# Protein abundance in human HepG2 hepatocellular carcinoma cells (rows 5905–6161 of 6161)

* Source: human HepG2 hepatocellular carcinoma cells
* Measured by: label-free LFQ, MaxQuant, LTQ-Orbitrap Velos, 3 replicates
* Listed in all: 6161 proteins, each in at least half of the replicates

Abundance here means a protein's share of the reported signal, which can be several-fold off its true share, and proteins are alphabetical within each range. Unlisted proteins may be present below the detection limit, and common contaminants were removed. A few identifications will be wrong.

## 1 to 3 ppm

| gene | description |
| --- | --- |
| ACBD6 | Acyl-CoA-binding domain-containing protein 6 |
| ADSS1 | Adenylosuccinate synthetase isozyme 1 |
| AFAP1 | Actin filament-associated protein 1 |
| AKAP10 | A-kinase anchor protein 10, mitochondrial |
| ALKBH2 | DNA oxidative demethylase ALKBH2 |
| AP3M2 | AP-3 complex subunit mu-2 |
| APOBEC3G | DNA dC->dU-editing enzyme APOBEC-3G |
| APOL2 | Apolipoprotein L2 |
| ARID3B | AT-rich interactive domain-containing protein 3B |
| ASPM | Abnormal spindle-like microcephaly-associated protein |
| ATG101 | Autophagy-related protein 101 |
| B4DJJ3 | cDNA FLJ52307 |
| B4GALT7 | Beta-1,4-galactosyltransferase 7 |
| BCAS3 | BCAS3 microtubule associated cell migration factor |
| BCL11B | B-cell lymphoma/leukemia 11B |
| BCL7A | B-cell CLL/lymphoma 7 protein family member A |
| BCL9L | B-cell CLL/lymphoma 9-like protein |
| BTD | Biotinidase |
| BTG3 | Protein BTG3 |
| C1orf122 | Uncharacterized protein C1orf122 |
| C1orf198 | Uncharacterized protein C1orf198 |
| CAB39L | Calcium-binding protein 39-like |
| CADM4 | Cell adhesion molecule 4 |
| CADPS2 | Calcium-dependent secretion activator 2 |
| CAMSAP2 | Calmodulin-regulated spectrin-associated protein 2 |
| CCDC117 | Coiled-coil domain-containing protein 117 |
| CCDC138 | Coiled-coil domain-containing protein 138 |
| CCDC186 | Coiled-coil domain-containing protein 186 |
| CCDC82 | Coiled-coil domain-containing protein 82 |
| CD58 | Lymphocyte function-associated antigen 3 |
| CDC42EP4 | Cdc42 effector protein 4 |
| CDK16 | Cyclin-dependent kinase 16 |
| CENPI | Centromere protein I |
| CEP55 | Centrosomal protein of 55 kDa |
| CETN3 | Centrin-3 |
| CGAS | Cyclic GMP-AMP synthase |
| CHCHD5 | Coiled-coil-helix-coiled-coil-helix domain-containing protein 5 |
| CHTF18 | Chromosome transmission fidelity protein 18 homolog |
| CREB1 | Cyclic AMP-responsive element-binding protein 1 |
| CRYBG1 | Beta/gamma crystallin domain-containing protein 1 |
| CYP2W1 | Cytochrome P450 2W1 |
| DAB2 | Disabled homolog 2 |
| DCTN6 | Dynactin subunit 6 |
| DFFB | DNA fragmentation factor subunit beta |
| DGKZ | Diacylglycerol kinase zeta |
| DIAPH3 | Protein diaphanous homolog 3 |
| DNAJC30 | DnaJ homolog subfamily C member 30, mitochondrial |
| DVL1/DVL1P1 | Segment polarity protein dishevelled homolog DVL-1 |
| E2F4 | Transcription factor E2F4 |
| EBF3 | Transcription factor COE3 |
| EEIG2 | EEIG family member 2 |
| EEPD1 | Endonuclease/exonuclease/phosphatase family domain-containing protein 1 |
| EIF2AK1 | Eukaryotic translation initiation factor 2-alpha kinase 1 |
| ELAVL2/ELAVL4 | ELAV-like protein 2 |
| ELL | RNA polymerase II elongation factor ELL |
| EPG5 | Ectopic P granules protein 5 homolog |
| ERO1B | ERO1-like protein beta |
| FGFR1OP2 | FGFR1 oncogene partner 2 |
| FKBPL | FK506-binding protein-like |
| FSD1 | Fibronectin type III and SPRY domain-containing protein 1 |
| FSTL1 | Follistatin-related protein 1 |
| GINS2 | DNA replication complex GINS protein PSF2 |
| GINS3 | DNA replication complex GINS protein PSF3 |
| GLB1L2 | Beta-galactosidase-1-like protein 2 |
| GLIPR1 | Glioma pathogenesis-related protein 1 |
| GMIP | GEM-interacting protein |
| GNPTG | N-acetylglucosamine-1-phosphotransferase subunit gamma |
| GPAM | Glycerol-3-phosphate acyltransferase 1, mitochondrial |
| GPSM1 | G-protein-signaling modulator 1 |
| GRTP1 | Growth hormone-regulated TBC protein 1 |
| GTPBP2 | GTP-binding protein 2 |
| HCFC2 | Host cell factor 2 |
| HMGN5 | High mobility group nucleosome-binding domain-containing protein 5 |
| HOGA1 | 4-hydroxy-2-oxoglutarate aldolase, mitochondrial |
| IFIH1 | Interferon-induced helicase C domain-containing protein 1 |
| IFT27 | Intraflagellar transport protein 27 homolog |
| ITK | Tyrosine-protein kinase ITK/TSK |
| JAG1 | Protein jagged-1 |
| JMJD7/PLA2G4B | Bifunctional peptidase and (3S)-lysyl hydroxylase JMJD7 |
| KAT5 | Histone acetyltransferase KAT5 |
| KIF13A | Kinesin-like protein KIF13A |
| LPCAT4 | Lysophospholipid acyltransferase LPCAT4 |
| LRRC14 | Leucine-rich repeat-containing protein 14 |
| MAGI3 | Membrane-associated guanylate kinase, WW and PDZ domain-containing protein 3 |
| MAPT | Microtubule-associated protein tau |
| MASTL | Serine/threonine-protein kinase greatwall |
| MCAM | Cell surface glycoprotein MUC18 |
| MED13 | Mediator of RNA polymerase II transcription subunit 13 |
| MED6 | Mediator of RNA polymerase II transcription subunit 6 |
| Mgu | Uroporphyrinogen-III synthase |
| MMAA | Methylmalonic aciduria type A protein, mitochondrial |
| MPV17L2 | Mpv17-like protein 2 |
| MROH1 | Maestro heat-like repeat-containing protein family member 1 |
| MTMR9 | Myotubularin-related protein 9 |
| MTNAP1 | Mitochondrial nucleoid-associated protein 1 |
| NKAPD1 | Uncharacterized protein NKAPD1 |
| NKTR | NK-tumor recognition protein |
| NR2C2AP | Nuclear receptor 2C2-associated protein |
| NRBF2 | Nuclear receptor-binding factor 2 |
| NSMCE2 | E3 SUMO-protein ligase NSE2 |
| NUDT18 | 8-oxo-dGDP phosphatase NUDT18 |
| ODF2 | Outer dense fiber protein 2 |
| PALMD | Palmdelphin |
| PANK1 | Pantothenate kinase 1 |
| PANK3 | Pantothenate kinase 3 |
| PCGF5 | Polycomb group RING finger protein 5 |
| PDE3B | cGMP-inhibited 3',5'-cyclic phosphodiesterase 3B |
| PLCD3 | 1-phosphatidylinositol 4,5-bisphosphate phosphodiesterase delta-3 |
| POF1B | Protein POF1B |
| POMGNT1 | Protein O-linked-mannose beta-1,2-N-acetylglucosaminyltransferase 1 |
| PTPN14 | Tyrosine-protein phosphatase non-receptor type 14 |
| PTRH1 | Peptidyl-tRNA hydrolase |
| RAD51C | DNA repair protein RAD51 homolog 3 |
| RAD54L2 | Helicase ARIP4 |
| RAPGEF2 | Rap guanine nucleotide exchange factor 2 |
| ROR1 | Inactive tyrosine-protein kinase transmembrane receptor ROR1 |
| RPUSD3 | Mitochondrial mRNA pseudouridine synthase RPUSD3 |
| SAP30 | Histone deacetylase complex subunit SAP30 |
| SCD5 | Stearoyl-CoA desaturase 5 |
| SECISBP2 | Selenocysteine insertion sequence-binding protein 2 |
| SELENOO | Protein adenylyltransferase SelO, mitochondrial |
| SETD1B | Histone-lysine N-methyltransferase SETD1B |
| SETD2 | Histone-lysine N-methyltransferase SETD2 |
| SH2B1 | SH2B adapter protein 1 |
| SLC27A1 | Long-chain fatty acid transport protein 1 |
| SLC39A11 | Zinc transporter ZIP11 |
| SLC9A1 | Sodium/hydrogen exchanger 1 |
| SMAD3 | Mothers against decapentaplegic homolog 3 |
| SMG9 | Nonsense-mediated mRNA decay factor SMG9 |
| SNX15 | Sorting nexin-15 |
| SPRY4 | Protein sprouty homolog 4 |
| SYTL2 | Synaptotagmin-like protein 2 |
| TAF1C | TATA box-binding protein-associated factor RNA polymerase I subunit C |
| TAF3 | Transcription initiation factor TFIID subunit 3 |
| TARBP1 | tRNA (guanosine(18)-2'-O)-methyltransferase TARBP1 |
| TBC1D1 | TBC1 domain family member 1 |
| TBC1D2B | TBC1 domain family member 2B |
| TFAP2C | Transcription factor AP-2 gamma |
| TGFBR3 | Transforming growth factor beta receptor type 3 |
| THAP11 | THAP domain-containing protein 11 |
| TIMP1 | Metalloproteinase inhibitor 1 |
| TM2D3 | TM2 domain-containing protein 3 |
| TMCC1 | Transmembrane and coiled-coil domains protein 1 |
| TMEM259 | Membralin |
| TMEM65 | Transmembrane protein 65 |
| TOM1L2 | TOM1-like protein 2 |
| TPD52L1 | Tumor protein D53 |
| TRIM14 | Tripartite motif-containing protein 14 |
| TRMT13 | tRNA:m(4)X modification enzyme TRM13 homolog |
| TTYH3 | Protein tweety homolog 3 |
| UBE2J2 | Ubiquitin-conjugating enzyme E2 J2 |
| UGGT2 | UDP-glucose:glycoprotein glucosyltransferase 2 |
| WDCP | WD repeat and coiled-coil-containing protein |
| WDR73 | Integrator complex assembly factor WDR73 |
| WDSUB1 | WD repeat, SAM and U-box domain-containing protein 1 |
| WNK4 | Serine/threonine-protein kinase WNK4 |
| XYLT2 | Xylosyltransferase 2 |
| YPEL5 | Protein yippee-like 5 |
| ZDHHC13 | Palmitoyltransferase ZDHHC13 |
| ZDHHC17 | Palmitoyltransferase ZDHHC17 |
| ZMIZ1 | Zinc finger MIZ domain-containing protein 1 |
| ZNF280C | Zinc finger protein 280C |
| ZNF384 | Zinc finger protein 384 |

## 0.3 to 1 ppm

| symbol | protein name |
| --- | --- |
| ABHD2 | Monoacylglycerol lipase ABHD2 |
| ADCY6 | Adenylate cyclase type 6 |
| AGTPBP1 | Cytosolic carboxypeptidase 1 |
| ANXA9 | Annexin A9 |
| ARHGAP25 | Rho GTPase-activating protein 25 |
| ATP7B | Copper-transporting ATPase 2 |
| AVEN | Cell death regulator Aven |
| BCLAF3 | BCLAF1 and THRAP3 family member 3 |
| BIN3 | Bridging integrator 3 |
| BNIP3 | BCL2/adenovirus E1B 19 kDa protein-interacting protein 3 |
| BOD1 | Biorientation of chromosomes in cell division protein 1 |
| BOLA1 | BolA-like protein 1 |
| CAPN5 | Calpain-5 |
| CCN2 | CCN family member 2 |
| CDC42BPG | Serine/threonine-protein kinase MRCK gamma |
| CDCA3 | Cell division cycle-associated protein 3 |
| COQ10B/COQ10A | Coenzyme Q-binding protein COQ10 homolog B, mitochondrial |
| CPM | Carboxypeptidase M |
| DCAF5 | DDB1- and CUL4-associated factor 5 |
| DENND2B | DENN domain-containing protein 2B |
| DGCR8 | Microprocessor complex subunit DGCR8 |
| DHX32 | Putative pre-mRNA-splicing factor ATP-dependent RNA helicase DHX32 |
| DKK3 | Dickkopf-related protein 3 |
| DNAAF2 | Protein kintoun |
| DNAJA4 | DnaJ homolog subfamily A member 4 |
| EDEM1 | ER degradation-enhancing alpha-mannosidase-like protein 1 |
| FADS3 | Fatty acid desaturase 3 |
| FCSK | L-fucose kinase |
| FOLR1 | Folate receptor alpha |
| FYN | Tyrosine-protein kinase Fyn |
| GALNT10 | Polypeptide N-acetylgalactosaminyltransferase 10 |
| GATA3 | Trans-acting T-cell-specific transcription factor GATA-3 |
| GDA | Guanine deaminase |
| GPN2 | GPN-loop GTPase 2 |
| GTPBP8 | GTP-binding protein 8 |
| HAUS4 | HAUS augmin-like complex subunit 4 |
| IFT70A/IFT70B | Intraflagellar transport protein 70A |
| IFT81 | Intraflagellar transport protein 81 homolog |
| INTS12 | Integrator complex subunit 12 |
| KCTD9 | BTB/POZ domain-containing protein KCTD9 |
| KIAA0864 | KIAA0864 protein |
| KIAA1143 | Uncharacterized protein KIAA1143 |
| KIFC1 | Kinesin-like protein KIFC1 |
| KLHL26 | Kelch-like protein 26 |
| LDLRAP1 | Low density lipoprotein receptor adapter protein 1 |
| LIMK1 | LIM domain kinase 1 |
| MAFF | Transcription factor MafF |
| MAP3K1 | Mitogen-activated protein kinase kinase kinase 1 |
| MED30 | Mediator of RNA polymerase II transcription subunit 30 |
| MLKL | Mixed lineage kinase domain-like protein |
| MMP14 | Matrix metalloproteinase-14 |
| MOCS1 | Molybdenum cofactor biosynthesis protein 1 |
| MOSPD1 | Motile sperm domain-containing protein 1 |
| MVB12A | Multivesicular body subunit 12A |
| MX1 | Interferon-induced GTP-binding protein Mx1 |
| MYPN | Myopalladin |
| NDST2 | Bifunctional heparan sulfate N-deacetylase/N-sulfotransferase 2 |
| NFX1 | Transcriptional repressor NF-X1 |
| NUF2 | Kinetochore protein Nuf2 |
| OBSL1 | Obscurin-like protein 1 |
| P2RX4 | P2X purinoceptor 4 |
| PAM | Peptidyl-glycine alpha-amidating monooxygenase |
| PATZ1 | POZ-, AT hook-, and zinc finger-containing protein 1 |
| PIGA | Phosphatidylinositol N-acetylglucosaminyltransferase subunit A |
| PKD2 | Polycystin-2 |
| PODXL | Podocalyxin |
| PTPN3 | Tyrosine-protein phosphatase non-receptor type 3 |
| PXDN | Peroxidasin homolog |
| R3HCC1 | R3H and coiled-coil domain-containing protein 1 |
| RAPGEF1 | Rap guanine nucleotide exchange factor 1 |
| RHOF | Rho-related GTP-binding protein RhoF |
| RIPK2 | Receptor-interacting serine/threonine-protein kinase 2 |
| RNF168 | E3 ubiquitin-protein ligase RNF168 |
| SAMD4A | Protein Smaug homolog 1 |
| SBF2 | Myotubularin-related protein 13 |
| SCAF1 | Splicing factor, arginine/serine-rich 19 |
| SERPINB5 | Serpin B5 |
| SFMBT1 | Scm-like with four MBT domains protein 1 |
| SKA2 | Spindle and kinetochore-associated protein 2 |
| SKP2 | S-phase kinase-associated protein 2 |
| SNAP47 | Synaptosomal-associated protein 47 |
| SNAPC4 | snRNA-activating protein complex subunit 4 |
| SNX13 | Sorting nexin-13 |
| SPIN2A/SPIN2B | Spindlin-2A |
| SPIRE1 | Protein spire homolog 1 |
| TPCN1 | Two pore channel protein 1 |
| TUBGCP5 | Gamma-tubulin complex component 5 |
| UBN1 | Ubinuclein-1 |
| USP42 | Ubiquitin carboxyl-terminal hydrolase 42 |
| WDR35 | WD repeat-containing protein 35 |
| ZNF574 | Zinc finger protein 574 |
| ZRSR2 | U2 small nuclear ribonucleoprotein auxiliary factor 35 kDa subunit-related protein 2 |

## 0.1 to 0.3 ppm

| symbol | protein name |
| --- | --- |
| TAPBPL | Tapasin-related protein |
| TBC1D8 | TBC1 domain family member 8 |